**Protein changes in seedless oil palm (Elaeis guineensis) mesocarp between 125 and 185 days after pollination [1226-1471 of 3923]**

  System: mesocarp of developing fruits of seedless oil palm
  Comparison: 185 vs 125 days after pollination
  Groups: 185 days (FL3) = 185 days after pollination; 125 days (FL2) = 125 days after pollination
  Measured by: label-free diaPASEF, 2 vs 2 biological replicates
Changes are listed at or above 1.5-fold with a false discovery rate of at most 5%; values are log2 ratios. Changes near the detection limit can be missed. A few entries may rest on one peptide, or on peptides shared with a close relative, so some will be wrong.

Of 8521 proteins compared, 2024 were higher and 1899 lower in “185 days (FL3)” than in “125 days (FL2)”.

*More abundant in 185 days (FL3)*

| gene or accession | description | log2 ratio | q |
| --- | --- | --- | --- |
| ncbi_105045644 | XP_029120690.1 laccase-17 | +1.8 | 0.004 |
| ncbi_105056558 | XP_010937080.1 HVA22-like protein a | +1.8 | 0.002 |
| ncbi_105058934 | XP_010940323.1 1,4-alpha-glucan-branching enzyme 1, chloroplastic/amyloplastic isoform X1 | +1.8 | 0.0003 |
| ncbi_105052030 | XP_010931015.1 LOW QUALITY PROTEIN: carotenoid 9,10(9',10')-cleavage dioxygenase | +1.8 | 0.0002 |
| ncbi_105044320 | XP_010920475.1 LOW QUALITY PROTEIN: protein root UVB sensitive 2, chloroplastic | +1.8 | 0.002 |
| ncbi_105053193 | XP_010932577.1 uncharacterized protein LOC105053193 | +1.8 | 0.0003 |
| ncbi_105058227 | XP_010939396.1 mitochondrial phosphate carrier protein 3, mitochondrial | +1.7 | 0.0003 |
| ncbi_105046096 | XP_010922894.1 probable arabinosyltransferase ARAD1 | +1.7 | 0.001 |
| ncbi_105057788 | XP_010938787.1 peroxisomal adenine nucleotide carrier 1 isoform X1 | +1.7 | 0.005 |
| ncbi_105044409 | XP_010920591.1 metallothionein-like protein type 2 | +1.7 | 0.002 |
| ncbi_105043843 | XP_010919863.2 pyruvate kinase isozyme G, chloroplastic | +1.7 | 0.0004 |
| ncbi_105058333 | XP_010939522.1 uncharacterized protein LOC105058333 isoform X1 | +1.7 | 0.02 |
| ncbi_105038681 | XP_010912861.1 AUGMIN subunit 6 isoform X1 | +1.7 | 0.001 |
| ncbi_105032853 | XP_010905734.1 uricase-2 isozyme 2 | +1.7 | 0.0004 |
| ncbi_105047031 | XP_010924114.1 AP-1 complex subunit mu-2 | +1.7 | 0.005 |
| ncbi_105043131 | XP_010918851.1 ankyrin repeat domain-containing protein 13C | +1.7 | 0.001 |
| ncbi_105034542 | XP_010908052.1 uncharacterized protein LOC105034542 isoform X1 | +1.7 | 0.003 |
| ncbi_105047169 | XP_010924278.1 sugar transporter ERD6-like 6 | +1.7 | 0.002 |
| ncbi_105055222 | XP_010935288.1 probable galacturonosyltransferase 3 isoform X1 | +1.7 | 0.002 |
| ncbi_105059945 | XP_010941780.1 sodium/hydrogen exchanger 2 isoform X1 | +1.7 | 0.001 |
| ncbi_105033216 | XP_010906221.1 phytochrome C | +1.7 | 0.002 |
| ncbi_105033909 | XP_010907187.1 alpha-1,3/1,6-mannosyltransferase ALG2 | +1.7 | 0.002 |
| ncbi_105053406 | XP_010932834.1 ATP sulfurylase 1, chloroplastic | +1.7 | 0.001 |
| ncbi_105061460 | XP_010943815.1 transcription factor SRM1 | +1.7 | 0.01 |
| ncbi_105032612 | XP_010905399.2 LOW QUALITY PROTEIN: aldehyde oxidase GLOX | +1.7 | 0.005 |
| ncbi_105050656 | XP_010929064.1 D-aminoacyl-tRNA deacylase isoform X1 | +1.7 | 0.003 |
| ncbi_105056588 | XP_010937141.2 beta-galactosidase 8 | +1.7 | 0.006 |
| ncbi_105053059 | XP_010932377.1 3-oxoacyl-[acyl-carrier-protein] synthase I, chloroplastic | +1.7 | 0.0004 |
| ncbi_105058319 | XP_010939499.1 uncharacterized protein LOC105058319 | +1.7 | 0.0003 |
| ncbi_105045814 | XP_010922522.1 mitochondrial substrate carrier family protein C | +1.7 | 0.001 |
| ncbi_105059568 | XP_010941203.1 haloacid dehalogenase-like hydrolase domain-containing protein Sgpp | +1.7 | 0.003 |
| ncbi_105059024 | XP_019711050.1 acetyl-coenzyme A carboxylase carboxyl transferase subunit alpha, chloroplastic | +1.7 | 0.0002 |
| ncbi_105044407 | XP_010920588.1 protein TRIGALACTOSYLDIACYLGLYCEROL 2, chloroplastic | +1.7 | 0.0004 |
| ncbi_105054838 | XP_010934752.1 FT-interacting protein 3 | +1.7 | 0.003 |
| ncbi_105058645 | XP_010939927.1 alpha/beta hydrolase domain-containing protein WAV2 isoform X1 | +1.7 | 0.003 |
| ncbi_105045033 | XP_010921496.1 uncharacterized protein LOC105045033 | +1.7 | 0.009 |
| ncbi_105060306 | XP_010942271.1 fasciclin-like arabinogalactan protein 2 | +1.7 | 0.0002 |
| ncbi_105037122 | XP_010911123.2 pyruvate kinase isozyme G, chloroplastic | +1.7 | 0.0004 |
| ncbi_105059638 | XP_010941315.1 synaptotagmin-2-like | +1.7 | 0.004 |
| ncbi_105033313 | XP_019702168.1 LOW QUALITY PROTEIN: protein RETICULATA-RELATED 3, chloroplastic-like | +1.7 | 0.004 |
| ncbi_105042950 | XP_010918669.1 uncharacterized protein LOC105042950 | +1.7 | 0.003 |
| ncbi_105043305 | XP_010919104.1 receptor-like protein kinase HERK 1 | +1.7 | 0.002 |
| ncbi_105055547 | XP_010935679.1 uncharacterized protein LOC105055547 isoform X1 | +1.7 | 0.006 |
| ncbi_105035694 | XP_010909645.1 sulfoquinovosyl transferase SQD2 isoform X1 | +1.7 | 0.002 |
| ncbi_105035168 | XP_010908919.1 probable sodium/metabolite cotransporter BASS5, chloroplastic | +1.7 | 0.005 |
| ncbi_105057424 | XP_010938335.1 LOW QUALITY PROTEIN: leucine-rich repeat extensin-like protein 6 | +1.7 | 0.009 |
| ncbi_105047578 | XP_029121116.1 long chain acyl-CoA synthetase 4 isoform X1 | +1.7 | 0.0004 |
| ncbi_105049430 | XP_010927367.1 vesicle-associated membrane protein 711 | +1.7 | 0.02 |
| ncbi_105056988 | XP_029123918.1 coatomer subunit zeta-2 isoform X1 | +1.7 | 0.001 |
| ncbi_105047871 | XP_010925285.1 aromatic aminotransferase ISS1 isoform X1 | +1.7 | 0.0007 |
| ncbi_105059661 | XP_010941344.2 LOW QUALITY PROTEIN: aspartyl protease family protein 1 | +1.7 | 0.0008 |
| ncbi_105035431 | XP_010909283.1 uncharacterized protein LOC105035431 | +1.7 | 0.002 |
| ncbi_105038337 | XP_010912410.1 VAMP-like protein YKT61 | +1.7 | 0.006 |
| ncbi_105046657 | XP_010923614.2 LOW QUALITY PROTEIN: presenilin-like protein At2g29900 | +1.7 | 0.002 |
| ncbi_105034507 | XP_010908001.1 NADPH-dependent aldehyde reductase-like protein, chloroplastic | +1.7 | 0.005 |
| ncbi_105044842 | XP_010921175.1 uncharacterized protein LOC105044842 isoform X1 | +1.7 | 0.004 |
| ncbi_105035611 | XP_010909517.1 NAD(P)H dehydrogenase (quinone) FQR1 isoform X1 | +1.7 | 0.0002 |
| ncbi_105056158 | XP_010936565.1 metal transporter Nramp2 | +1.7 | 0.001 |
| ncbi_105054470 | XP_010934290.1 long-chain-alcohol oxidase FAO2 | +1.7 | 0.004 |
| ncbi_105044023 | XP_010920097.1 probable aquaporin PIP2-6 | +1.6 | 0.009 |
| ncbi_105039511 | XP_010913987.1 hydroquinone glucosyltransferase | +1.6 | 0.0008 |
| ncbi_105034441 | XP_029117463.1 riboflavin biosynthesis protein PYRR, chloroplastic isoform X1 | +1.6 | 0.0007 |
| ncbi_105040952 | XP_010916021.1 triose phosphate/phosphate translocator, chloroplastic | +1.6 | 0.01 |
| ncbi_105042176 | XP_010917594.1 glutathione reductase, chloroplastic isoform X1 | +1.6 | 0.0004 |
| ncbi_105036311 | XP_010910380.1 stress-related protein | +1.6 | 0.0002 |
| ncbi_105042002 | XP_010917399.1 sucrose synthase 1 | +1.6 | 0.01 |
| ncbi_105040158 | XP_010914863.1 heme oxygenase 1, chloroplastic isoform X1 | +1.6 | 0.0005 |
| ncbi_105044565 | XP_010920798.1 pyruvate decarboxylase 1 | +1.6 | 0.04 |
| ncbi_105044427 | XP_019706271.1 probable mediator of RNA polymerase II transcription subunit 37c | +1.6 | 0.0006 |
| ncbi_105057476 | XP_010938395.1 beta-glucosidase 22 | +1.6 | 0.007 |
| ncbi_105054866 | XP_010934793.1 beta-amylase 2, chloroplastic isoform X1 | +1.6 | 0.002 |
| ncbi_105059865 | XP_010941646.1 myosin-9 isoform X1 | +1.6 | 0.001 |
| ncbi_105052498 | XP_010931629.1 uncharacterized protein LOC105052498 isoform X1 | +1.6 | 0.03 |
| ncbi_105052345 | XP_010931423.1 ethanolamine-phosphate cytidylyltransferase | +1.6 | 0.0009 |
| ncbi_105045414 | XP_010921986.1 endonuclease 1 | +1.6 | 0.002 |
| ncbi_105046143 | XP_010922969.1 protein sym-1 | +1.6 | 0.02 |
| ncbi_105037595 | XP_010911541.1 ras-related protein RABC1 | +1.6 | 0.0006 |
| ncbi_105040741 | XP_029120230.1 LOW QUALITY PROTEIN: pentatricopeptide repeat-containing protein At1g77170, mitochondrial | +1.6 | 0.002 |
| ncbi_105057913 | XP_019710811.1 fasciclin-like arabinogalactan protein 17 | +1.6 | 0.0004 |
| ncbi_105038562 | XP_010912705.1 uncharacterized protein LOC105038562 | +1.6 | 0.001 |
| ncbi_105039309 | XP_019703774.1 calcium-transporting ATPase 5, plasma membrane-type isoform X1 | +1.6 | 0.003 |
| ncbi_105040588 | XP_010915479.1 programmed cell death protein 7 | +1.6 | 0.002 |
| ncbi_105039433 | XP_010913869.1 brefeldin A-inhibited guanine nucleotide-exchange protein 1 isoform X1 | +1.6 | 0.02 |
| ncbi_105046751 | XP_010923746.1 uncharacterized protein LOC105046751 | +1.6 | 0.002 |
| ncbi_105051369 | XP_010930069.1 protein DETOXIFICATION 40 isoform X1 | +1.6 | 0.01 |
| ncbi_105051467 | XP_010930239.1 protein FATTY ACID EXPORT 5 | +1.6 | 0.0006 |
| ncbi_105059192 | XP_010940729.1 desumoylating isopeptidase 1 | +1.6 | 0.03 |
| ncbi_105032991 | XP_010905904.3 protein DETOXIFICATION 29 isoform X1 | +1.6 | 0.002 |
| ncbi_105047340 | XP_010924544.1 notchless protein homolog | +1.6 | 0.002 |
| ncbi_105049312 | XP_010927223.1 subtilisin-like protease SBT2.5 | +1.6 | 0.001 |
| ncbi_105058237 | XP_010939415.1 zeaxanthin epoxidase, chloroplastic | +1.6 | 0.001 |
| ncbi_105051921 | XP_019708338.1 CBS domain-containing protein CBSCBSPB3 | +1.6 | 0.002 |
| ncbi_105046573 | XP_029118689.1 nudix hydrolase 20, chloroplastic isoform X1 | +1.6 | 0.002 |
| ncbi_105037643 | XP_010911586.1 pectin acetylesterase 8 | +1.6 | 0.005 |
| ncbi_105058881 | XP_010940243.1 outer envelope pore protein 21B, chloroplastic isoform X1 | +1.6 | 0.0003 |
| ncbi_105039485 | XP_010913950.1 ADP,ATP carrier protein 1, mitochondrial | +1.6 | 0.0002 |
| ncbi_105034170 | XP_010907522.1 probable sugar phosphate/phosphate translocator At3g11320 | +1.6 | 0.005 |
| ncbi_105051727 | XP_010930610.1 protein ACTIVITY OF BC1 COMPLEX KINASE 1, chloroplastic | +1.6 | 0.001 |
| ncbi_105040399 | XP_010915206.1 (S)-coclaurine N-methyltransferase | +1.6 | 0.001 |
| ncbi_105033532 | XP_010906694.1 D-lactate dehydrogenase [cytochrome], mitochondrial isoform X1 | +1.6 | 0.001 |
| ncbi_105038852 | XP_010913064.1 15-cis-zeta-carotene isomerase, chloroplastic | +1.6 | 0.02 |

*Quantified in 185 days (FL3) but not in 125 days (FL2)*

| gene or accession | description | replicates detected |
| --- | --- | --- |
| ncbi_105053585 | XP_010933108.1 probable protein phosphatase 2C 75 isoform X1 | 2/2 |
| ncbi_105061365 | XP_029116613.1 phosphatidylinositol transfer protein 3 isoform X1 | 2/2 |
| ncbi_105057824 | XP_010938829.1 ABC transporter B family member 4 isoform X1 | 2/2 |
| ncbi_105034781 | XP_010908359.1 protein NUCLEAR FUSION DEFECTIVE 4 isoform X1 | 2/2 |
| ncbi_105042897 | XP_019705443.1 disease resistance protein RPM1 | 2/2 |
| ncbi_105039860 | XP_010914474.1 late embryogenesis abundant protein Lea5 isoform X1 | 2/2 |
| ncbi_105032526 | XP_010905288.1 FAD-linked sulfhydryl oxidase ERV1 | 2/2 |
| ncbi_105033215 | XP_010906218.1 WD repeat-containing protein 26 homolog | 2/2 |
| ncbi_105058992 | XP_010940405.1 probable prolyl 4-hydroxylase 3 | 2/2 |
| ncbi_105057252 | XP_010938103.1 non-specific lipid transfer protein GPI-anchored 2 | 2/2 |
| ncbi_105040808 | XP_010915806.1 probable chlorophyll(ide) b reductase NYC1, chloroplastic | 2/2 |
| ncbi_105050549 | XP_010928923.1 probable anion transporter 3, chloroplastic isoform X1 | 2/2 |
| ncbi_105042696 | XP_010918293.1 amino acid transporter AVT3B | 2/2 |
| ncbi_105056819 | XP_010937447.1 UDP-N-acetylglucosamine transporter ROCK1 isoform X1 | 2/2 |
| ncbi_105036647 | XP_029118081.1 glutamyl-tRNA reductase-binding protein, chloroplastic | 2/2 |
| ncbi_105055366 | XP_010935435.1 flotillin-like protein 3 | 2/2 |
| ncbi_105058331 | XP_029124258.1 cullin-3A isoform X3 | 2/2 |
| ncbi_105046802 | XP_010923828.1 9-cis-epoxycarotenoid dioxygenase, chloroplastic | 2/2 |
| ncbi_105034273 | XP_010907655.1 SPX domain-containing membrane protein Os06g0129400 isoform X1 | 2/2 |
| ncbi_105051078 | XP_010929658.1 uncharacterized protein LOC105051078 | 2/2 |
| ncbi_105038968 | XP_010913218.1 65-kDa microtubule-associated protein 1 | 2/2 |
| ncbi_105044441 | XP_010920640.1 cysteine-rich repeat secretory protein 55 | 2/2 |
| ncbi_105038235 | XP_010912269.1 probable sodium/metabolite cotransporter BASS4, chloroplastic isoform X1 | 2/2 |
| ncbi_105039736 | XP_019709556.1 hydroxyproline O-galactosyltransferase HPGT1 | 2/2 |
| ncbi_105040240 | XP_010914975.1 ABC transporter G family member 39 | 2/2 |
| ncbi_105057906 | XP_010938927.1 trans-resveratrol di-O-methyltransferase | 2/2 |
| ncbi_105053245 | XP_010932643.1 uncharacterized protein LOC105053245 | 2/2 |
| ncbi_105034854 | XP_010908472.1 protein DMR6-LIKE OXYGENASE 2 | 2/2 |
| ncbi_105039387 | XP_010913831.1 probable polygalacturonase | 2/2 |
| ncbi_105048765 | XP_010926510.1 putative glutamine amidotransferase GAT1_2.1 isoform X1 | 2/2 |
| ncbi_105052445 | XP_010931549.1 probable sugar phosphate/phosphate translocator At4g32390 | 2/2 |
| ncbi_105040585 | XP_010915476.1 LOW QUALITY PROTEIN: berberine bridge enzyme-like 15 | 2/2 |
| ncbi_105032304 | XP_010905015.1 ABC transporter B family member 11 isoform X1 | 2/2 |
| ncbi_105040619 | XP_010915522.1 uncharacterized protein LOC105040619 isoform X1 | 2/2 |
| ncbi_105042921 | XP_010918592.1 purine-uracil permease NCS1-like | 2/2 |
| ncbi_105039013 | XP_010913280.1 ADP-ribosylation factor GTPase-activating protein AGD12 | 2/2 |
| ncbi_105044829 | XP_010921161.1 phosphoethanolamine N-methyltransferase 1 isoform X1 | 2/2 |
| ncbi_105042807 | XP_010918434.1 lanC-like protein GCL2 isoform X1 | 2/2 |

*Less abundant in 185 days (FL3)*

| id | description | log2 ratio | q |
| --- | --- | --- | --- |
| ncbi_105052269 | XP_010931330.1 peroxidase 4 | -1.6 | 0.0002 |
| ncbi_105051849 | XP_010930785.1 dirigent protein 22 | -1.6 | 0.0002 |
| ncbi_105039328 | XP_010913749.1 allene oxide synthase 2 | -1.6 | 0.0002 |
| ncbi_105052077 | XP_010931082.1 nuclear speckle splicing regulatory protein 1 | -1.6 | 0.002 |
| ncbi_105033911 | XP_010907189.1 17.6 kDa class I heat shock protein | -1.6 | 0.004 |
| ncbi_105059033 | XP_010940468.1 AT-hook motif nuclear-localized protein 9 | -1.6 | 0.007 |
| ncbi_105058193 | XP_010939347.1 uncharacterized protein LOC105058193 | -1.6 | 0.03 |
| ncbi_105038274 | XP_010912324.1 cysteine and histidine-rich domain-containing protein RAR1 isoform X1 | -1.6 | 0.003 |
| ncbi_105035480 | XP_010909351.2 protein CHLOROPLAST ENHANCING STRESS TOLERANCE, chloroplastic | -1.6 | 0.004 |
| ncbi_105061159 | XP_010943424.1 lysosomal Pro-X carboxypeptidase | -1.6 | 0.005 |
| ncbi_105033949 | XP_010907236.1 U1 small nuclear ribonucleoprotein C-like | -1.6 | 0.05 |
| ncbi_105036261 | XP_010910325.1 nascent polypeptide-associated complex subunit beta | -1.6 | 0.0002 |
| ncbi_105051274 | XP_010929918.1 cytochrome b5 | -1.6 | 0.003 |
| ncbi_105053823 | XP_010933427.1 oligopeptide transporter 4 | -1.6 | 0.002 |
| ncbi_105042885 | XP_010918546.1 tubulin beta chain | -1.6 | 0.002 |
| ncbi_105034473 | XP_010907958.1 uncharacterized protein LOC105034473 isoform X1 | -1.6 | 0.003 |
| ncbi_105034846 | XP_010908457.1 lysM domain-containing GPI-anchored protein 1 | -1.6 | 0.005 |
| ncbi_105033796 | XP_010907017.1 glycerol kinase | -1.6 | 0.001 |
| ncbi_105038674 | XP_019703365.1 LOW QUALITY PROTEIN: heat shock 70 kDa protein 6, chloroplastic-like | -1.6 | 0.0004 |
| ncbi_105052747 | XP_010931985.1 hydroxyproline O-arabinosyltransferase 3 isoform X1 | -1.6 | 0.05 |
| ncbi_105035477 | XP_010909347.1 thioredoxin-like protein HCF164, chloroplastic | -1.6 | 0.0008 |
| ncbi_105039206 | XP_010913584.1 LOW QUALITY PROTEIN: RNA-binding protein 25 | -1.6 | 0.004 |
| ncbi_109505478 | XP_019703757.1 probable mannitol dehydrogenase | -1.6 | 0.002 |
| ncbi_105036313 | XP_019703151.1 small EDRK-rich factor 2 | -1.6 | 0.002 |
| ncbi_105055950 | XP_010936296.1 DNA (cytosine-5)-methyltransferase 1B | -1.6 | 0.002 |
| ncbi_105037616 | XP_010911557.1 BURP domain-containing protein 6 | -1.6 | 0.003 |
| ncbi_105033962 | XP_010907249.1 glucan endo-1,3-beta-glucosidase | -1.6 | 0.03 |
| ncbi_105058749 | XP_010940082.1 putative H/ACA ribonucleoprotein complex subunit 1-like protein 1 | -1.6 | 0.002 |
| ncbi_105040115 | XP_010914799.1 enolase-phosphatase E1 | -1.6 | 0.0004 |
| ncbi_105058073 | XP_010939158.1 PLASMODESMATA CALLOSE-BINDING PROTEIN 3 | -1.6 | 0.0003 |
| ncbi_105059761 | XP_010941518.1 protein ETHYLENE-INSENSITIVE 2 isoform X1 | -1.6 | 0.02 |
| ncbi_105057969 | XP_010939016.1 serine carboxypeptidase-like 18 | -1.6 | 0.0004 |
| ncbi_105048661 | XP_029121465.1 LOW QUALITY PROTEIN: protein EMBRYO DEFECTIVE 514 | -1.6 | 0.0007 |
| ncbi_105056533 | XP_010937052.1 shikimate kinase 3, chloroplastic | -1.6 | 0.007 |
| ncbi_105041680 | XP_010916974.1 putative MYST-like histone acetyltransferase 1 isoform X1 | -1.6 | 0.004 |
| ncbi_105032397 | XP_010905143.1 chloroplast envelope quinone oxidoreductase homolog | -1.6 | 0.002 |
| ncbi_105061050 | XP_019701498.1 NOI-like protein | -1.6 | 0.006 |
| ncbi_105039079 | XP_010913371.1 homeobox protein knotted-1-like 11 isoform X1 | -1.6 | 0.004 |
| ncbi_105052868 | XP_010932148.1 cinnamoyl-CoA reductase 1 | -1.6 | 0.003 |
| ncbi_105052666 | XP_010931869.1 organelle RRM domain-containing protein 2, mitochondrial isoform X1 | -1.6 | 0.002 |
| ncbi_105042941 | XP_010918620.1 RGG repeats nuclear RNA binding protein A | -1.6 | 0.0007 |
| ncbi_105045794 | XP_010922499.1 probable LRR receptor-like serine/threonine-protein kinase At1g67720 | -1.6 | 0.002 |
| ncbi_105057059 | XP_010937800.1 probable beta-1,4-xylosyltransferase IRX9 | -1.6 | 0.002 |
| ncbi_105036153 | XP_010910204.1 probable carboxylesterase 15 | -1.6 | 0.002 |
| ncbi_105047667 | XP_010925003.1 phospholipase A1-II 5 | -1.5 | 0.006 |
| ncbi_105047617 | XP_010924916.1 RNA polymerase II transcriptional coactivator KELP | -1.5 | 0.0005 |
| ncbi_105036843 | XP_010910872.1 tropinone reductase homolog At5g06060 | -1.5 | 0.0009 |
| ncbi_105043704 | XP_010919666.1 LOW QUALITY PROTEIN: probable isoaspartyl peptidase/L-asparaginase 3 | -1.5 | 0.001 |
| ncbi_105054877 | XP_010934811.1 UDP-N-acetylmuramoyl-L-alanyl-D-glutamate--2,6-diaminopimelate ligase MurE homolog, chloroplastic isoform X1 | -1.5 | 0.02 |
| ncbi_105054453 | XP_010934256.1 cyanate hydratase isoform X1 | -1.5 | 0.0006 |
| ncbi_105057725 | XP_010938721.3 50S ribosomal protein L1, chloroplastic, partial | -1.5 | 0.03 |
| ncbi_105038790 | XP_010912995.1 SWI/SNF complex subunit SWI3A isoform X1 | -1.5 | 0.003 |
| ncbi_105046081 | XP_010922880.1 zinc finger protein VAR3, chloroplastic | -1.5 | 0.004 |
| ncbi_105059868 | XP_010941652.2 style cell-cycle inhibitor 1-A isoform X1 | -1.5 | 0.002 |
| ncbi_105045829 | XP_010922551.1 uncharacterized protein LOC105045829 isoform X1 | -1.5 | 0.003 |
| ncbi_105057402 | XP_010938316.1 pseudouridylate synthase 7 homolog | -1.5 | 0.003 |
| ncbi_105050969 | XP_010929504.1 uncharacterized protein LOC105050969 | -1.5 | 0.006 |
| ncbi_105050107 | XP_010928279.1 protein TPR3 | -1.5 | 0.0008 |
| ncbi_105045761 | XP_010922450.1 serine/arginine-rich splicing factor RS2Z33 isoform X1 | -1.5 | 0.002 |
| ncbi_105053777 | XP_010933359.1 la-related protein 1C | -1.5 | 0.007 |
| ncbi_105049269 | XP_010927169.1 UDP-N-acetylglucosamine transferase subunit ALG13 homolog isoform X1 | -1.5 | 0.005 |
| ncbi_105056064 | XP_010936430.1 uncharacterized protein LOC105056064 | -1.5 | 0.008 |
| ncbi_105046295 | XP_010923152.1 LIM domain-containing protein WLIM2b isoform X1 | -1.5 | 0.02 |
| ncbi_105044338 | XP_010920495.1 putative receptor protein kinase ZmPK1 | -1.5 | 0.002 |
| ncbi_105052620 | XP_010931785.2 pentatricopeptide repeat-containing protein At4g21065 | -1.5 | 0.04 |
| ncbi_105049808 | XP_010927871.1 peroxidase 47 isoform X1 | -1.5 | 0.02 |
| ncbi_105050486 | XP_010928833.1 linoleate 13S-lipoxygenase 2-1, chloroplastic | -1.5 | 0.002 |
| ncbi_105060337 | XP_010942303.1 basic transcription factor 3 | -1.5 | 0.0006 |
| ncbi_105043458 | XP_010919308.1 RNA-binding protein 1 isoform X1 | -1.5 | 0.006 |
| ncbi_105048426 | XP_010926057.1 aldehyde dehydrogenase family 2 member C4 | -1.5 | 0.002 |
| ncbi_105034301 | XP_010907696.1 uncharacterized protein LOC105034301 isoform X1 | -1.5 | 0.003 |
| ncbi_105046508 | XP_010923400.1 protein TIME FOR COFFEE isoform X1 | -1.5 | 0.03 |
| ncbi_105045150 | XP_010921620.1 multiple organellar RNA editing factor 3, mitochondrial | -1.5 | 0.0009 |
| ncbi_105036945 | XP_010910963.1 AIG2-like protein D | -1.5 | 0.004 |
| ncbi_105048496 | XP_010926115.1 ubiquitin-conjugating enzyme E2 variant 1D | -1.5 | 0.003 |
| ncbi_105036564 | XP_010910623.1 lysosomal Pro-X carboxypeptidase | -1.5 | 0.001 |
| ncbi_105059035 | XP_010940470.1 probable serine/threonine-protein kinase BSK3 | -1.5 | 0.008 |
| ncbi_105058477 | XP_010939728.1 GEM-like protein 1 | -1.5 | 0.03 |
| ncbi_105044625 | XP_010920885.1 serine carboxypeptidase-like 27 | -1.5 | 0.0003 |
| ncbi_109505421 | XP_019703464.1 uncharacterized protein LOC109505421 | -1.5 | 0.02 |
| ncbi_105057668 | XP_010938646.1 THUMP domain-containing protein 1 homolog | -1.5 | 0.02 |
| ncbi_105051280 | XP_010929928.1 cytochrome P450 71A1 | -1.5 | 0.002 |
| ncbi_105059813 | XP_010941563.1 probable alpha-glucosidase Os06g0675700 | -1.5 | 0.0004 |
| ncbi_105061020 | XP_010943230.1 upstream activation factor subunit spp27 | -1.5 | 0.002 |
| ncbi_105057001 | XP_010937720.1 probable glutathione S-transferase DHAR1, cytosolic, partial | -1.5 | 0.0006 |
| ncbi_105055843 | XP_010936149.1 protein OSB2, chloroplastic | -1.5 | 0.002 |
| ncbi_105032075 | XP_010904721.1 uncharacterized protein LOC105032075 isoform X1 | -1.5 | 0.01 |
| ncbi_12079392 | YP_006073105.1 photosystem I assembly protein ycf3 | -1.5 | 0.007 |
| ncbi_105044643 | XP_010920911.1 protein disulfide isomerase-like 5-1 | -1.5 | 0.0004 |
| ncbi_105058308 | XP_010939484.1 ATP-dependent zinc metalloprotease FTSH 6, chloroplastic | -1.5 | 0.006 |
| ncbi_105033103 | XP_010906056.1 60S acidic ribosomal protein P1 | -1.5 | 0.0008 |
| ncbi_105038292 | XP_010912358.1 uncharacterized protein LOC105038292 isoform X1 | -1.5 | 0.002 |
| ncbi_105035570 | XP_010909473.1 uncharacterized protein LOC105035570 | -1.5 | 0.001 |
| ncbi_105050499 | XP_019707992.1 SURP and G-patch domain-containing protein 1-like protein | -1.5 | 0.005 |
| ncbi_105038450 | XP_019703286.1 cytochrome b-c1 complex subunit 6 | -1.5 | 0.008 |
| ncbi_105056959 | XP_010937656.1 probable mediator of RNA polymerase II transcription subunit 37c | -1.4 | 0.004 |
| ncbi_105043379 | XP_019705595.1 DNA-directed RNA polymerase IV subunit 1 | -1.4 | 0.05 |
| ncbi_105042577 | XP_010918164.1 glutathione S-transferase F11 | -1.4 | 0.002 |
| ncbi_105058668 | XP_010939968.1 transmembrane 9 superfamily member 3 | -1.4 | 0.002 |
| ncbi_105037336 | XP_010911317.1 uncharacterized protein LOC105037336 | -1.4 | 0.0003 |
| ncbi_105038097 | XP_019703616.1 uncharacterized protein LOC105038097 isoform X1 | -1.4 | 0.002 |

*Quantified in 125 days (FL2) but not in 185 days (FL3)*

| id | name | replicates detected |
| --- | --- | --- |
| ncbi_105046641 | XP_010923595.1 UDP-glycosyltransferase 83A1 | 2/2 |
| ncbi_105051424 | XP_010930173.1 uncharacterized protein LOC105051424 | 2/2 |
| ncbi_105049957 | XP_010928072.1 cellulose synthase-like protein E6 | 2/2 |
| ncbi_105048670 | XP_010926363.2 uncharacterized protein LOC105048670 | 2/2 |
| ncbi_105042463 | XP_010917991.1 DNA-directed RNA polymerase III subunit RPC8 isoform X1 | 2/2 |
| ncbi_105057833 | XP_010938841.1 AUGMIN subunit 2 isoform X1 | 2/2 |